## UGT84A3 UDP-glycosyltransferase 84A3 in Arabidopsis thaliana

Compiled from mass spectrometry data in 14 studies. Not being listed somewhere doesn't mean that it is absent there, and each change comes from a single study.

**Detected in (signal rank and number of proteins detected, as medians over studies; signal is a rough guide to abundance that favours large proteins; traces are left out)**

shoot: no. 2400 of 6100 (2 studies, 1500 to 3200)
leaf: no. 1600 of 2700 (2 studies, 1500 to 1600)
seedling: no. 2800 of 5200 (4 studies, 2400 to 4000)
whole plant: no. 3500 of 6500 (3 studies, 3000 to 6700)
seed: no. 4100 of 7800 (1 study)

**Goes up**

ciaf1-1 mutant vs wild type Col-0, in leaves of mature rosette of Arabidopsis thaliana: 1.4x (n=2)
Cvi-0 vs Col-0, imbibed seeds, monosomal fraction, in seeds of Arabidopsis thaliana accession Cvi-0 vs seeds of Arabidopsis thaliana accession Col-0: 2x (n=3)
var1-1 mutant vs wild type, under cold stress at 12 °C, in whole Arabidopsis thaliana plants: 2.9x (n=3)
nitrogen starvation vs control with nitrogen, in Arabidopsis thaliana Col-0 plants: 2.5x (n=4)
nitrogen starvation vs control with nitrogen, in atg5 knockout, in Arabidopsis thaliana plants: 3x (n=4)

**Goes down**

imbibed (48 h) vs after-ripened seeds, monosomal fraction, in seeds of Arabidopsis thaliana accession Col-0: 2.9x (n=3)